**Bos taurus RBM10, RNA binding motif protein 10**

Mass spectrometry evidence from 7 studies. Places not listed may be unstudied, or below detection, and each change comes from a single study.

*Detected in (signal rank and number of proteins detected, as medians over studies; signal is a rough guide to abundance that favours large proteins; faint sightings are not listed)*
  MDBK cells (Bos taurus with Caprine alphaherpesvirus 1): #1100 of 3100 (1 study)
  MDBK cells: #1100 of 3100 (1 study)
  testis: #1300 of 4400 (1 study)
  arcuate nucleus: #1500 of 4300 (1 study)
  anterior pituitary: #1800 of 3800 (1 study)
  granulosa cells: #2200 of 4100 (1 study)
  myoblasts: #2800 of 4800 (1 study)

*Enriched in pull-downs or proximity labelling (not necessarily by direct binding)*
  immunoprecipitates from bovine testis | anti-alpha4s pull-down vs OX8 control antibody pull-down | 15× (n=4)